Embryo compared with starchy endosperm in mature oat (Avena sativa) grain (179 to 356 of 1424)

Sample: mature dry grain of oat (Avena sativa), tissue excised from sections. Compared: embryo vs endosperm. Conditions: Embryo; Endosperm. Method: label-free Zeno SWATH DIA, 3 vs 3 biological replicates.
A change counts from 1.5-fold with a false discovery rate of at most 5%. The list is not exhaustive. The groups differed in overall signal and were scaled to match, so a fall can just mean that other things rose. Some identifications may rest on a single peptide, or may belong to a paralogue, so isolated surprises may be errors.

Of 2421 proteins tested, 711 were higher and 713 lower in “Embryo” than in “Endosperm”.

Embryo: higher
gene,protein,organism,fold
ADH1,Alcohol dehydrogenase 1,Hordeum vulgare,11×
AVESA.00001b.r3.4Cg0000380,uncharacterized,,10×
CLPB3,"Chaperone protein ClpB3, mitochondrial",Oryza sativa,10×
AVESA.00001b.r3.2Dg0001037,uncharacterized,,10×
CIB22,NADH dehydrogenase [ubiquinone] 1 beta subcomplex subunit 9,Arabidopsis thaliana,10×
GSTF1,Probable glutathione S-transferase GSTF1,Oryza sativa,10×
AVESA.00001b.r3.1Ag0003411,uncharacterized,,9.9×
ISU1,Iron-sulfur cluster assembly protein 1,Oryza sativa,9.7×
MORF8,"Multiple organellar RNA editing factor 8, chloroplastic/mitochondrial",Arabidopsis thaliana,9.5×
ALDH5F1,"Succinate-semialdehyde dehydrogenase, mitochondrial",Oryza sativa,9.5×
mel1,Alpha-galactosidase mel1,Schizosaccharomyces pombe,9.2×
Os02g0718900,"ADP,ATP carrier protein, mitochondrial",Oryza sativa,9.2×
NDB2,"External alternative NAD(P)H-ubiquinone oxidoreductase B2, mitochondrial",Arabidopsis thaliana,9.1×
OsI_019561,Probable histone H2A.4,Oryza sativa,9×
Os01g0803200,Cysteine proteinase inhibitor 1,Oryza sativa,8.8×
HDT2,Histone deacetylase HDT2,Zea mays,8.7×
FIGL1,ATPase family AAA domain-containing protein FIGL1,Arabidopsis thaliana,8.6×
ERD7,"Protein EARLY-RESPONSIVE TO DEHYDRATION 7, chloroplastic",Arabidopsis thaliana,8.6×
ASNS,Asparagine synthetase [glutamine-hydrolyzing],Asparagus officinalis,8.5×
GSTU1,Probable glutathione S-transferase GSTU1,Oryza sativa,8.4×
LTP10,Non-specific lipid-transfer protein 10,Arabidopsis thaliana,8.4×
Os06g0665900,"Thioredoxin O, mitochondrial",Oryza sativa,8.2×
SWA1,Protein SLOW WALKER 1,Arabidopsis thaliana,7.8×
TIL,Temperature-induced lipocalin-1,Arabidopsis thaliana,7.8×
UGT94E5,"Beta-D-glucosyl crocetin beta-1,6-glucosyltransferase",Gardenia jasminoides,7.7×
At3g49020,FBD-associated F-box protein At3g49020,Arabidopsis thaliana,7.7×
HSP18.6,18.6 kDa class III heat shock protein,Oryza sativa,7.6×
CYL1,Cyclase-like protein 1,Oryza sativa,7.5×
AVESA.00001b.r3.3Cg0002179,uncharacterized,,7.5×
MBD11,Methyl-CpG-binding domain-containing protein 11,Arabidopsis thaliana,7.3×
AVESA.00001b.r3.3Dg0001491,uncharacterized,,7.3×
Os03g0668900,Acidic leucine-rich nuclear phosphoprotein 32-related protein 2,Oryza sativa,7.2×
AVESA.00001b.r3.5Cg0003273,uncharacterized,,7.2×
ETFA,"Electron transfer flavoprotein subunit alpha, mitochondrial",Oryza sativa,7.2×
PDCB2,PLASMODESMATA CALLOSE-BINDING PROTEIN 2,Arabidopsis thaliana,7.1×
ADH1,Alcohol dehydrogenase 1,Cenchrus americanus,7×
MEG5,Protein MATERNALLY EXPRESSED GENE 5,Zea mays,6.9×
PME51,Probable pectinesterase/pectinesterase inhibitor 51,Arabidopsis thaliana,6.8×
MMT1,Methionine S-methyltransferase,Hordeum vulgare,6.8×
At2g33490,Uncharacterized protein At2g33490,Arabidopsis thaliana,6.7×
FRO1,"NADH dehydrogenase [ubiquinone] iron-sulfur protein 4, mitochondrial",Arabidopsis thaliana,6.6×
Rtn4ip1,"NAD(P)H oxidoreductase RTN4IP1, mitochondrial",Mus musculus,6.6×
At1g32220,"Uncharacterized protein At1g32220, chloroplastic",Arabidopsis thaliana,6.6×
CYC,Cytochrome c,Arabidopsis thaliana,6.6×
At5g11770,"NADH dehydrogenase [ubiquinone] iron-sulfur protein 7, mitochondrial",Arabidopsis thaliana,6.4×
AGO4A,Protein argonaute 4A,Oryza sativa,6.4×
NOP2A,25S rRNA (cytosine-C(5))-methyltransferase NOP2A,Arabidopsis thaliana,6.3×
GRP1,Glycine-rich RNA-binding protein,Daucus carota,6.3×
GLDH2,"L-galactono-1,4-lactone dehydrogenase 2, mitochondrial",Oryza sativa,6.3×
AVESA.00001b.r3.1Ag0002043,uncharacterized,,6.2×
PRA1B2/PRA1B3/SNX2B,PRA1 family protein B2,Arabidopsis thaliana,6.2×
AVESA.00001b.r3.2Ag0000999,uncharacterized,,6.2×
MDAR5,"Monodehydroascorbate reductase 5, chlorplastic",Oryza sativa,6×
Os02g0576700,NAP1-related protein 2,Oryza sativa,6×
NERD,Zinc finger CCCH domain-containing protein 19,Arabidopsis thaliana,5.9×
PCKA,Phosphoenolpyruvate carboxykinase (ATP),Zea mays,5.9×
HSP70-8,Heat shock 70 kDa protein 8,Arabidopsis thaliana,5.8×
PNM1,Small ribosomal subunit protein mL104 (rPPR9),Arabidopsis thaliana,5.8×
GRC2,"Glutathione reductase, cytosolic",Oryza sativa,5.8×
OAT,"Ornithine aminotransferase, mitochondrial",Oryza sativa,5.7×
FTSH8,"ATP-dependent zinc metalloprotease FTSH 8, mitochondrial",Oryza sativa,5.7×
SCPL50,Serine carboxypeptidase-like 50,Arabidopsis thaliana,5.7×
Os04g0620700,Nucleolin 2,Oryza sativa,5.6×
At1g15480,"Pentatricopeptide repeat-containing protein At1g15480, mitochondrial",Arabidopsis thaliana,5.6×
HTD1,Protein HEAT STRESS TOLERANT DWD 1,Arabidopsis thaliana,5.6×
HMGIY2,HMG-Y-related protein A,Zea mays,5.6×
Os01g0915200,Cysteine proteinase inhibitor 4,Oryza sativa,5.6×
RABA5D,Ras-related protein RABA5d,Arabidopsis thaliana,5.6×
PDC2,Pyruvate decarboxylase 2,Oryza sativa,5.5×
ydiU,Protein nucleotidyltransferase YdiU,Aromatoleum aromaticum,5.5×
emc4,ER membrane protein complex subunit 4,Xenopus laevis,5.5×
At4g08350,Putative transcription elongation factor SPT5 homolog 1,Arabidopsis thaliana,5.5×
MI25,ATP synthase protein MI25,Oryza sativa,5.4×
CYP19-4,Peptidyl-prolyl cis-trans isomerase CYP19-4,Arabidopsis thaliana,5.4×
At2g39795,"Uncharacterized protein At2g39795, mitochondrial",Arabidopsis thaliana,5.3×
RGGA,RGG repeats nuclear RNA binding protein A,Arabidopsis thaliana,5.3×
MLP423,MLP-like protein 423,Arabidopsis thaliana,5.3×
UGT29,UDP-glucosyltransferase 29,Panax ginseng,5.3×
MS,Malate synthase,Oryza sativa,5.3×
GAPN,NADP-dependent glyceraldehyde-3-phosphate dehydrogenase,Triticum aestivum,5.3×
RER3,"Protein RETICULATA-RELATED 3, chloroplastic",Arabidopsis thaliana,5.2×
XYLA,Xylose isomerase,Hordeum vulgare,5.2×
At3g52300,"ATP synthase subunit d, mitochondrial",Arabidopsis thaliana,5.1×
CML16,Probable calcium-binding protein CML16,Oryza sativa,5.1×
CHIT1,Chitinase 1,Tulipa saxatilis,5.1×
At3g03070,"NADH dehydrogenase [ubiquinone] iron-sulfur protein 6, mitochondrial",Arabidopsis thaliana,5.1×
TIM9,Mitochondrial import inner membrane translocase subunit Tim9,Oryza sativa,5.1×
HSP24.1,"24.1 kDa heat shock protein, mitochondrial",Oryza sativa,5.1×
AVESA.00001b.r3.5Cg0000366,uncharacterized,,5.1×

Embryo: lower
gene_name,protein,matched_species,fold
PR12,Pathogenesis-related protein PRB1-2,Hordeum vulgare,8.6×
CGT,UDP-glycosyltransferase CGT,Oryza sativa,8.6×
CADH,Probable cinnamyl alcohol dehydrogenase,Lolium perenne,8.5×
CLPP2,"ATP-dependent Clp protease proteolytic subunit 2, mitochondrial",Arabidopsis thaliana,8.5×
IGPS,"Indole-3-glycerol phosphate synthase, chloroplastic",Arabidopsis thaliana,8.4×
gluA,Lysosomal beta glucosidase,Dictyostelium discoideum,8.4×
PI21,Protein PYRICULARIA ORYZAE RESISTANCE 21,Oryza sativa,8.2×
ERS1,Probable ethylene response sensor 1,Oryza sativa,8.2×
AVESA.00001b.r3.4Ag0001810,uncharacterized,,8.1×
PPDK1,"Pyruvate, phosphate dikinase 1, chloroplastic",Oryza sativa,8×
ISA1,"Isoamylase 1, chloroplastic",Oryza sativa,7.8×
XTH8,Xyloglucan endotransglycosylase/hydrolase protein 8,Oryza sativa,7.7×
ACL1.2,"Acyl carrier protein 2, chloroplastic",Hordeum vulgare,7.7×
PDRP1,"Probable pyruvate, phosphate dikinase regulatory protein, chloroplastic",Oryza sativa,7.6×
ALDH2C4,Aldehyde dehydrogenase family 2 member C4,Arabidopsis thaliana,7.4×
SBEI,"1,4-alpha-glucan-branching enzyme 1, chloroplastic/amyloplastic",Pisum sativum,7.2×
Os02g0139700,Cycloartenol synthase,Oryza sativa,7.2×
TUBA2,Tubulin alpha-2 chain,Eleusine indica,7.2×
Os03g0347800,"CRS2-like protein, chloroplastic",Oryza sativa,7.1×
PAL,Phenylalanine ammonia-lyase,Oryza sativa,7.1×
RAP,Aspartic proteinase,Oryza sativa,7.1×
RST1,Protein RST1,Arabidopsis thaliana,7×
IAA,Alpha-amylase/trypsin inhibitor,Hordeum vulgare,7×
PFP-BETA1,Pyrophosphate--fructose 6-phosphate 1-phosphotransferase subunit beta 1,Arabidopsis thaliana,6.9×
OPR1,12-oxophytodienoate reductase 1,Oryza sativa,6.9×
Os08g0109300,"Probable adenylate kinase 2, chloroplastic",Oryza sativa,6.8×
URH1,Probable uridine nucleosidase 1,Oryza sativa,6.7×
PAP27,Probable inactive purple acid phosphatase 27,Arabidopsis thaliana,6.7×
RA5,Seed allergenic protein RA5,Oryza sativa,6.6×
Os02g0778400,UMP-CMP kinase 4,Oryza sativa,6.6×
UTR3,UDP-galactose/UDP-glucose transporter 3,Arabidopsis thaliana,6.6×
ACT2,Actin-2,Oryza sativa,6.5×
TKPR1,Tetraketide alpha-pyrone reductase 1,Arabidopsis thaliana,6.5×
TPS7,"Probable alpha,alpha-trehalose-phosphate synthase [UDP-forming] 7",Arabidopsis thaliana,6.5×
AGI,Root-specific lectin,Hordeum vulgare,6.5×
CHI1,26 kDa endochitinase 1,Hordeum vulgare,6.4×
ISA2,"Isoamylase 2, chloroplastic",Oryza sativa,6.4×
PGI1,"Glucose-6-phosphate isomerase 1, chloroplastic",Arabidopsis thaliana,6.3×
PDI,Protein disulfide-isomerase,Triticum aestivum,6.2×
CEQORH,Chloroplast envelope quinone oxidoreductase homolog,Arabidopsis thaliana,6.1×
BACOVA_02659,Beta-glucosidase BoGH3B,Bacteroides ovatus,6.1×
PFP-ALPHA,Pyrophosphate--fructose 6-phosphate 1-phosphotransferase subunit alpha,Ricinus communis,6.1×
CSLF6,Probable mixed-linked glucan synthase 6,Oryza sativa,6×
R40G2,Ricin B-like lectin R40G2,Oryza sativa,6×
WSSI-2,"Starch synthase 1, chloroplastic/amyloplastic",Triticum aestivum,6×
RABA2A,Ras-related protein RABA2a,Arabidopsis thaliana,5.9×
PGLR,Polygalacturonase,Actinidia deliciosa,5.9×
NDC1,"Alternative NAD(P)H-ubiquinone oxidoreductase C1, chloroplastic/mitochondrial",Arabidopsis thaliana,5.9×
AVESA.00001b.r3.6Cg0002985,uncharacterized,,5.8×
THFS,Formate--tetrahydrofolate ligase,Arabidopsis thaliana,5.8×
ARD2,Acireductone dioxygenase 2,Oryza sativa,5.7×
G6PD2,"Glucose-6-phosphate 1-dehydrogenase 2, chloroplastic",Arabidopsis thaliana,5.6×
ACC2,Acetyl-CoA carboxylase 2,Oryza sativa,5.6×
endoub,Uridylate-specific endoribonuclease B,Danio rerio,5.6×
CTR1,Serine/threonine-protein kinase CTR1,Arabidopsis thaliana,5.6×
AVESA.00001b.r3.2Ag0002618,uncharacterized,,5.5×
GPP1,"(DL)-glycerol-3-phosphatase 1, mitochondrial",Arabidopsis thaliana,5.5×
KIN7D,"Kinesin-like protein KIN-7D, mitochondrial",Arabidopsis thaliana,5.5×
CRT1,Calreticulin-1,Arabidopsis thaliana,5.5×
At1g64760,"Glucan endo-1,3-beta-glucosidase 8",Arabidopsis thaliana,5.5×
At2g26230,Uricase,Arabidopsis thaliana,5.5×
Os09g0277800,"Enoyl-[acyl-carrier-protein] reductase [NADH] 2, chloroplastic",Oryza sativa,5.5×
APS1,Acid phosphatase 1,Solanum lycopersicum,5.5×
GSDA,Guanosine deaminase,Arabidopsis thaliana,5.4×
MBD9,Methyl-CpG-binding domain-containing protein 9,Arabidopsis thaliana,5.4×
FQR1,NAD(P)H dehydrogenase (quinone) FQR1,Arabidopsis thaliana,5.4×
Galm,Galactose mutarotase,Rattus norvegicus,5.3×
PRPX,Pathogen-related protein,Hordeum vulgare,5.3×
APK3,Adenylyl-sulfate kinase 3,Arabidopsis thaliana,5.3×
OsI_010151,UPF0496 protein 1,Oryza sativa,5.3×
AGL2,Alpha-glucosidase 2,Bacillus thermoamyloliquefaciens,5.3×
EXO84C,Exocyst complex component EXO84C,Arabidopsis thaliana,5.3×
FIP1,GEM-like protein 1,Arabidopsis thaliana,5.3×
ADF3,Actin-depolymerizing factor 3,Zea mays,5.2×
LPR2,Multicopper oxidase LPR1 homolog 2,Oryza sativa,5.2×
ACL1.1,"Acyl carrier protein 1, chloroplastic",Hordeum vulgare,5.2×
XK2,Xylulose kinase 2,Arabidopsis thaliana,5.2×
Os07g0147900,"Ferredoxin--NADP reductase, embryo isozyme, chloroplastic",Oryza sativa,5.2×
Os07g0281700,Putative aldehyde oxidase-like protein,Oryza sativa,5.1×
Smt1-1,Cycloartenol-C-24-methyltransferase 1,Oryza sativa,5.1×
THI1-2,"Thiamine thiazole synthase 2, chloroplastic",Sorghum bicolor,5×
ACBP1,Acyl-CoA-binding domain-containing protein 1,Oryza sativa,5×
pcp,Pyrrolidone-carboxylate peptidase,Pyrococcus furiosus,5×
TSN1,Ribonuclease TUDOR 1,Arabidopsis thaliana,5×
GLGL1,"Glucose-1-phosphate adenylyltransferase large subunit 1, chloroplastic/amyloplastic",Hordeum vulgare,5×
Os01g0926600,Probable glucuronosyltransferase Os01g0926600,Oryza sativa,5×
Os08g0327400,"Enoyl-[acyl-carrier-protein] reductase [NADH] 1, chloroplastic",Oryza sativa,4.9×
LOGL1,Probable cytokinin riboside 5'-monophosphate phosphoribohydrolase LOGL1,Oryza sativa,4.9×
PP7,Serine/threonine-protein phosphatase 7,Arabidopsis thaliana,4.9×